sppA (signal peptide peptidase SppA, 67K type) in Mycolicibacterium smegmatis

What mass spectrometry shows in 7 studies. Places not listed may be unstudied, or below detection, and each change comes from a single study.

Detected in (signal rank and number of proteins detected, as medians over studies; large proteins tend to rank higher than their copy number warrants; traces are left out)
- cultured cells — #620 of 3200 (6 studies, 370 to 920)

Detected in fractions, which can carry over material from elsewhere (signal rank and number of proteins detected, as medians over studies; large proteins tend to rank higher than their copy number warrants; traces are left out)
- cultured cells, ribosomes — #180 of 3100 (1 study)
- cultured cells, soluble fraction — #310 of 1600 (1 study)